Title: Rhodotorula toruloides ABC bile acid transporter (RHTO_05437)

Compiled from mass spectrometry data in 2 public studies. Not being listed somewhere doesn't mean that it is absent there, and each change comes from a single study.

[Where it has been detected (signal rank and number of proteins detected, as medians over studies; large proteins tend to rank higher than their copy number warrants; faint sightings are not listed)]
  cultured cells [no. 1200 of 3000 (2 studies, 180 to 2200)]

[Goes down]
  Rhodotorula toruloides cells grown on xylose in batch bioreactors | 120 h stationary phase vs 48 h exponential phase | 3.8x (n=3)
  Rhodotorula toruloides cells grown on xylose in batch bioreactors | 168 h late stationary phase vs 48 h exponential phase | 4.4x (n=3)